Cer 18:1;O2/20:0

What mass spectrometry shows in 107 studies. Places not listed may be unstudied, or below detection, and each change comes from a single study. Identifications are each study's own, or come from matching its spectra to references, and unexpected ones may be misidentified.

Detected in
• liver (Mus musculus)  15 studies
• blood plasma (Homo sapiens)  14 studies
• blood serum (Homo sapiens)  5 studies
• blood plasma (Mus musculus)  5 studies
• heart (Mus musculus)  4 studies
• feces (Homo sapiens)  3 studies
• skeletal muscle (Mus musculus)  3 studies
• lung (Mus musculus)  3 studies
• Huh7 cells (Homo sapiens)  2 studies
• Th17 cells (Homo sapiens)  2 studies
• brown adipose tissue (Mus musculus)  2 studies
• ear skin (Mus musculus)  2 studies
• white adipose tissue (Mus musculus)  2 studies
• blood serum (Mus musculus)  2 studies
• bone marrow-derived macrophages (Mus musculus)  2 studies
• liver tumor (Mus musculus)  2 studies
• retina (Mus musculus)  2 studies
• blood plasma (Canis lupus familiaris)  1 study
• 17CM98 cells (Canis lupus familiaris)  1 study
• Abram cells (Canis lupus familiaris)  1 study
• Angus cells (Canis lupus familiaris)  1 study
• Bliley cells (Canis lupus familiaris)  1 study
• C2 cells (Canis lupus familiaris)  1 study
• CML6M cells (Canis lupus familiaris)  1 study
• CMT12 cells (Canis lupus familiaris)  1 study
• CMT27 cells (Canis lupus familiaris)  1 study
• CTAC cells (Canis lupus familiaris)  1 study
• Cindy-HSA cells (Canis lupus familiaris)  1 study
• D17 cells (Canis lupus familiaris)  1 study
• DH82 cells (Canis lupus familiaris)  1 study
• Den-HSA cells (Canis lupus familiaris)  1 study
• Gracie cells (Canis lupus familiaris)  1 study
• HMPOS cells (Canis lupus familiaris)  1 study
• McKinley cells (Canis lupus familiaris)  1 study
• OS24 cells (Canis lupus familiaris)  1 study
• OSA8 cells (Canis lupus familiaris)  1 study
• PARKS cells (Canis lupus familiaris)  1 study
• SB cells (Canis lupus familiaris)  1 study
• STSA-1 cells (Canis lupus familiaris)  1 study
• Tyler1 cells (Canis lupus familiaris)  1 study
• Yamane cells (Canis lupus familiaris)  1 study
• head (Drosophila melanogaster)  1 study
• HEK293 cells (Homo sapiens)  1 study
• dried blood spots (Homo sapiens)  1 study
• lung fibroblasts (Homo sapiens)  1 study
• skeletal muscle (Homo sapiens)  1 study
• dermal fibroblasts (Homo sapiens)  1 study
• breast milk (Homo sapiens)  1 study
• cerebrospinal fluid (Homo sapiens)  1 study
• melanoma xenograft tumor (Homo sapiens with Mus musculus)  1 study
• esophagus (Homo sapiens)  1 study
• Jurkat cells (Homo sapiens)  1 study
• activated T cell blasts (Homo sapiens)  1 study
• bone (Homo sapiens)  1 study
• brain organoids (Homo sapiens)  1 study
• hippocampus (Homo sapiens)  1 study
• HCT116 spheroids (Homo sapiens)  1 study
• HT-29 spheroids (Homo sapiens)  1 study
• aortic valve (Homo sapiens)  1 study
• MCF-7 cells (Homo sapiens)  1 study
• T-47D cells (Homo sapiens)  1 study
• A549 cells (Homo sapiens)  1 study
• MIA PaCa-2 cells (Homo sapiens)  1 study
• PANC-1 cells (Homo sapiens)  1 study
• blood (Homo sapiens)  1 study
• temporal cortex (Brodmann area 38) (Homo sapiens)  1 study
• RCC4 cells (Homo sapiens)  1 study
• HT-1080 cells (Homo sapiens)  1 study
• glioblastoma stem cells (Homo sapiens)  1 study
• brain (Mesocricetus auratus)  1 study
• adrenal gland (Mus musculus)  1 study
• eye (Mus musculus)  1 study
• kidney (Mus musculus)  1 study
• small intestine (Mus musculus)  1 study
• testis (Mus musculus)  1 study
• dorsal root ganglion (Mus musculus)  1 study
• sciatic nerve (Mus musculus)  1 study
• spinal cord (Mus musculus)  1 study
• cecum (Mus musculus)  1 study
• cecum (Mus musculus with Bacteroides thetaiotaomicron)  1 study
• RAW264.7 cells (Mus musculus)  1 study
• cortical neurons (Mus musculus)  1 study
• blood serum (Mus musculus with Toxoplasma gondii)  1 study
• lung (Mus musculus with Mycobacterium tuberculosis)  1 study
• inguinal adipose tissue (Mus musculus)  1 study
• perigonadal adipose tissue (Mus musculus)  1 study
• choroid/RPE (Mus musculus)  1 study
• paw skin (Mus musculus)  1 study
• heart ventricle (Mus musculus)  1 study
• mPDAC1 cells (Mus musculus)  1 study
• pancreatic cancer cells (Mus musculus)  1 study
• cerebral cortex (Mus musculus)  1 study
• cerebrum (Mus musculus)  1 study
• CD4+ T cells (Mus musculus)  1 study
• white adipose tissue (Myotis lucifugus)  1 study
• blood serum (Rattus norvegicus)  1 study
• liver (Rattus norvegicus)  1 study
• blood plasma (Rattus norvegicus)  1 study
• feces (microbial community with Homo sapiens)  1 study

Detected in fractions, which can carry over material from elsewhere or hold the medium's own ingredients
• adipocytes, culture medium (Homo sapiens)  1 study
• adipocyte and ovarian cancer co-culture, culture medium (Homo sapiens)  1 study
• skeletal muscle, mitochondria (Homo sapiens)  1 study
• SH-SY5Y cells, endolysosomes (Homo sapiens)  1 study
• U2OS cells, mitochondria (Homo sapiens)  1 study
• U2OS cells, SMA-solubilized mitochondrial membranes (Homo sapiens)  1 study
• spinal cord, myelin (Mus musculus)  1 study
• RAW264.7 cells, dense microsomes (Mus musculus)  1 study
• RAW264.7 cells, mitochondria (Mus musculus)  1 study
• RAW264.7 cells, nucleus (Mus musculus)  1 study
• RAW264.7 cells, plasma membrane (Mus musculus)  1 study
• heart, mitochondria (Mus musculus)  1 study
• skeletal muscle, mitochondria (Mus musculus)  1 study
• kidney cortex, mitochondria (Rattus norvegicus)  1 study

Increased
• pansteatitis vs healthy, in males — adipose tissue of wild-caught male Mozambique tilapia from Loskop Dam — 22× (n=9)
• fibrotic vs mildly diseased section — tricuspid aortic valve tissue from female patients with fibro-calcific aortic valve disease — 4.2× (n=6)
• calcific vs mildly diseased section — tricuspid aortic valve tissue from female patients with fibro-calcific aortic valve disease — 5× (n=6)
• calcific vs mildly diseased section — tricuspid aortic valve tissue from male patients with fibro-calcific aortic valve disease — 2.2× (n=8)
• lauric acid-rich diet vs normal chow, both with vehicle — plasma of female mice with experimental autoimmune encephalomyelitis — 1.8× (n=9)
• after meal vs before meal, high-fat diet — blood plasma of rats fed a high-fat diet — 1.6× (n=10)
• high-fat diet vs low-fat control diet, after meal — blood plasma of rats fed a high-fat diet vs blood plasma of rats fed a low-fat control diet — 1.9× (n=10)
• high-fat diet vs chow diet, both with plain water — serum of adult male C57BL/6 mice — 4.6× (n=11)
• TLR3 ligand (48 h) vs untreated — bone marrow-derived macrophages from male C57BL/6J mice — 1.8× (n=4)
• TLR4 ligand (48 h) vs untreated — bone marrow-derived macrophages from male C57BL/6J mice — 2.3× (n=4)
• TLR7 ligand (48 h) vs untreated — bone marrow-derived macrophages from male C57BL/6J mice — 1.6× (n=4)
• TLR9 ligand (48 h) vs untreated — bone marrow-derived macrophages from male C57BL/6J mice — 2.4× (n=4)
• TLR4 ligand (48 h) vs no ligand, both preloaded with acetylated LDL — bone marrow-derived macrophages from male C57BL/6J mice — 1.9× (n=4)
• TLR3 ligand (24 h) vs untreated — bone marrow-derived macrophages differentiated in culture from C57BL/6J mice — 2.3× (n=4)
• TLR4 ligand (24 h) vs untreated — bone marrow-derived macrophages differentiated in culture from C57BL/6J mice — 1.7× (n=4)
• TLR9 ligand (24 h) vs untreated — bone marrow-derived macrophages differentiated in culture from C57BL/6J mice — 1.6× (n=4)
• TLR2 ligand (48 h) vs untreated — bone marrow-derived macrophages differentiated in culture from C57BL/6J mice — 2.1× (n=4); this study has 3 more such comparisons
• TLR2 ligand (48 h) vs untreated, wild type — bone marrow-derived macrophages from C57BL/6J mice — 2.5× (n=4)
• TLR3 ligand (48 h) vs untreated, wild type — bone marrow-derived macrophages from C57BL/6J mice — 2.5× (n=3)
• TLR4 ligand (48 h) vs untreated, wild type — bone marrow-derived macrophages from C57BL/6J mice — 3× (n=4)
• TLR2 ligand (48 h) vs untreated, TRIF knockout — bone marrow-derived macrophages from C57BL/6J mice — 1.9× (n=4); this study has 2 more such comparisons
• TLR3 ligand (48 h) vs untreated — bone marrow-derived macrophages from C57BL/6J mice — 1.8× (n=4)
• TLR4 ligand (48 h) vs untreated — bone marrow-derived macrophages from C57BL/6J mice — 1.7× (n=4)
• TLR7 ligand (48 h) vs untreated — bone marrow-derived macrophages from C57BL/6J mice — 1.9× (n=4)
• TLR9 ligand (48 h) vs untreated — bone marrow-derived macrophages from C57BL/6J mice — 1.8× (n=4)
• TLR4 ligand (48 h) vs untreated, in MyD88 knockout — bone marrow-derived macrophages from C57BL/6J mice — 2.7× (n=4)
• interferon-beta vs untreated — bone marrow-derived macrophages from C57BL/6J mice, wild-type — 2× (n=4)
• interferon-gamma vs untreated — bone marrow-derived macrophages from C57BL/6J mice, wild-type — 1.6× (n=4)
• TLR3 ligand vs untreated — bone marrow-derived macrophages from C57BL/6J mice, wild-type — 2.8× (n=4)
• TLR4 ligand vs untreated — bone marrow-derived macrophages from C57BL/6J mice, wild-type — 4.1× (n=4); this study has 2 more such comparisons
• PTEN, TP53, CDKN2A and CDKN2B knockout vs wild type, both 1 month old — human iPSC-derived brain organoids — 1.6× (n=5)
• PTEN and TP53 knockout vs wild type, both 4 months old — human iPSC-derived brain organoids — 1.7× (n=5)
• PTEN, TP53, CDKN2A and CDKN2B knockout vs wild type, both 4 months old — human iPSC-derived brain organoids — 1.9× (n=5)
• 3 months after delivery vs at delivery — breast milk of lactating women — 2.3× (n=44)
• Spade vs wild type at 8 weeks — ear skin of mice at 8 weeks of age — 2.7× (n=4)
• Spade vs wild type at 10 weeks — ear skin of mice at 10 weeks of age — 5.8× (n=3)
• outer layer of 3D spheroid vs 2D monolayer — human HCT 116 colon carcinoma cells — 5.4× (n=4)
• cerulenin (IC50, 48 h) vs control — human HCT 116 colorectal cancer spheroids — 1.8× (n=5)
• trans-fat diet vs control diet, 8 weeks — liver of male C57BL/6 mice at 8 weeks of diet — 2× (n=6)
• high fat diet vs low fat diet, both with vehicle — liver of adult male C57BL/6J mice — 1.6× (n=12)
• high fat diet vs low fat diet, both with vehicle — liver of adult male C57BL/6J mice — 1.9× (n=10)
• high-fat diet for offspring vs control diet, mothers on control diet — liver of adult male C57BL/6 mice — 2.4× (n=5)
• high-fat diet for mother and offspring vs control diet for both — liver of adult male C57BL/6 mice — 3.1× (n=4)
• giredestrant (1 nM, 7 days) vs DMSO — human MCF-7 breast cancer cells — 1.8× (n=4)
• giredestrant plus palbociclib (7 days) vs DMSO — human MCF-7 breast cancer cells — 1.8× (n=4)
• tung oil-BSA vs fatty acid-free BSA, cells in TIFM — mouse mPDAC1 pancreatic cancer cells cultured in TIFM (tumor interstitial fluid medium) — 1.7× (n=3)
• lipid-depleted vs lipid-replete serum, in RPMI — KrasG12D; Trp53-null mouse pancreatic ductal adenocarcinoma cells (mPDAC1) cultured in RPMI-1640 — 2.1× (n=3)
• arginine supplementation (1.149 mM) vs none, in TIFM with lipid-replete serum — KrasG12D; Trp53-null mouse pancreatic ductal adenocarcinoma cells (mPDAC1) cultured in TIFM supplemented with 1.149 mM arginine vs KrasG12D; Trp53-null mouse pancreatic ductal adenocarcinoma cells (mPDAC1) cultured in TIFM — 1.7× (n=3)
• palbociclib (200 nM, 7 days) vs DMSO — human T-47D breast cancer cells — 2.1× (n=4)
• giredestrant plus palbociclib (7 days) vs DMSO — human T-47D breast cancer cells — 1.7× (n=4)

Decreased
• deoxycholic acid in drinking water vs plain water, both on chow diet — serum of adult male C57BL/6 mice — 1.6× (n=11)
• acetylated LDL preload vs untreated — bone marrow-derived macrophages from male C57BL/6J mice — 1.6× (n=4)
• LPS plus IFNγ vs untreated — bone marrow-derived macrophages from mice — 2.9× (n=4)
• Th17 conditions vs no added cytokines, wild type — in vitro differentiated CD4+ T cells from wild-type C57BL/6 mice — 1.8× (n=3)
• GOLPH3 overexpression vs untreated — human dermal fibroblasts — 2× (n=3)
• age 6 months vs birth — feces of infants and young children — 3.1× (n=40)
• age 24 months vs birth — feces of infants and young children — 5.4× (n=40)
• CMPD1 (25 µM, 14 days) persister cells vs untreated parent cells — human RKI1 patient-derived glioblastoma stem cells — 7.1× (n=3)
• VLCAD knockout vs wild type, both on chow diet and fed — hearts of seven-month-old male mice on a chow diet, fed — 1.8× (n=9)
• infarct region 3 days after ischemia/reperfusion vs sham control — left ventricle heart tissue of mice — 2.4× (n=6)
• border region 3 days after ischemia/reperfusion vs sham control — left ventricle heart tissue of mice — 2× (n=6)
• bacterial sphingomyelinase (3 h) vs untreated — human Jurkat T cells — 1.9× (n=5)
• serine/glycine-free vs control high fat diet, both with vehicle — liver of adult male C57BL/6J mice — 1.7× (n=10)
• dnPI3K transgene (homozygous) vs non-transgenic, males — ventricles of approximately 20-week-old male FVB/N mice — 1.5× (n=7)

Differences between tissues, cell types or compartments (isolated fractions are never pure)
• brown vs white adipose tissue — Mus musculus — 4.2× higher (n=5)
• infarct vs remote region 3 days after ischemia/reperfusion — left ventricle heart tissue of mice — 2× lower (n=6)